ZNF236, Zinc finger protein 236, Homo sapiens [Q9UL36]

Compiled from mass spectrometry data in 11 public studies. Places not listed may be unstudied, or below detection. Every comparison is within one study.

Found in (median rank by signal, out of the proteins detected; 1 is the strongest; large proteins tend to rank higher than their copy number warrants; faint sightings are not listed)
prostate cancer cells — rank 3700 of 9600 (1 study)
cancer cell lines — rank 3200 of 7300 (1 study)
PSN1 cells — rank 5500 of 8900 (1 study)
D283 Med cells — rank 6300 of 9600 (1 study)
iPSC-derived cardiomyocytes — rank 7000 of 11000 (1 study)

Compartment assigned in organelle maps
nucleus, including nucleolus — HCC827 cells, U251 cells
nucleus — HEK293 cells

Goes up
day 3 of neuronal differentiation vs undifferentiated iPSCs, in human KOLF2.1J iPSCs differentiated into neurons in culture: quantified only in day 3 (n=5)
large cell neuroendocrine carcinoma vs adenocarcinoma, in early-stage non-small cell lung cancer tumours: 1.4x (n=10)
IFN-γ (48 h) vs no IFN-γ, both with PTP4A1 siRNA, in human NCI-H1944 lung adenocarcinoma cells: 1.4x (n=3)

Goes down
EBV infection (2 days) vs uninfected, in primary B cells isolated from human peripheral blood and cultured: 1.3x (n=3)
EBV infection (4 days) vs uninfected, in primary B cells isolated from human peripheral blood and cultured: 2.1x (n=3)
EBV infection (7 days) vs uninfected, in primary B cells isolated from human peripheral blood and cultured: 1.9x (n=3)
EBV infection (14 days) vs uninfected, in primary B cells isolated from human peripheral blood and cultured: 2x (n=3)
EBV infection (28 days) vs uninfected, in primary B cells isolated from human peripheral blood and cultured: 1.8x (n=3)